**Esf1 ESF1 homolog in Rattus norvegicus [Q76MT4]**

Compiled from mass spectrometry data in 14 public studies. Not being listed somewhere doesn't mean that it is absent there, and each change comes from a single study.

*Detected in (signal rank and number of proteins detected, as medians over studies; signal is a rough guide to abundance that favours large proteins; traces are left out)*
- INS-1 832/13 cells | #1100 of 3200 (1 study)
- heart primordium | #1900 of 7200 (1 study)
- primitive heart tube | #2200 of 7100 (1 study)
- INS-1 cells | #2000 of 5000 (1 study)
- RCS cells | #1800 of 3400 (1 study)
- R28 cells | #2100 of 4200 (1 study)
- INS-1E cells | #4000 of 10000 (1 study)
- cardiomyocytes | #3200 of 4700 (2 studies, 2700 to 3700)
- cultured neuronal cells | #4000 of 6300 (1 study)
- heart | #4500 of 6700 (1 study)
- bone marrow mesenchymal stromal cells | #5100 of 7300 (1 study)

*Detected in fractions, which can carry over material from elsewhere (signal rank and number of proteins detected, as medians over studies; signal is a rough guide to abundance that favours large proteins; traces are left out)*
- INS-1E cells, nucleus | #2100 of 9300 (1 study)
- INS-1E cells, membranes | #2500 of 9300 (1 study)

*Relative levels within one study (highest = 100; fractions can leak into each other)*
- fractions of INS-1E cells: nucleus 100, membranes 59, whole 33, cytoplasm 15

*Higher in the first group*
- bile acid diet (1% w/w, 10 days) vs control diet, in colonic epithelial cells isolated from male Wistar Munich rats: 1.5x (n=5)
- 7-day myotubes vs undifferentiated myoblasts, in membrane-enriched fraction of rat L6 myoblast cell line differentiated into myotubes: 1.8x (n=3)

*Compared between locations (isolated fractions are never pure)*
- cytoplasm vs total lysate, in Rattus norvegicus INS-1E cells: 3.1x lower (n=3)
- nucleus vs total lysate, in Rattus norvegicus INS-1E cells: 2.9x higher (n=3)

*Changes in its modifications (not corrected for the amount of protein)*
- S686 phosphorylation (Q76MT4): hyperosmotic stress vs untreated, in differentiated rat L6 myotubes: 1.6x lower (n=3)
- T685 phosphorylation (Q76MT4): hyperosmotic stress vs untreated, in differentiated rat L6 myotubes: 1.6x lower (n=3)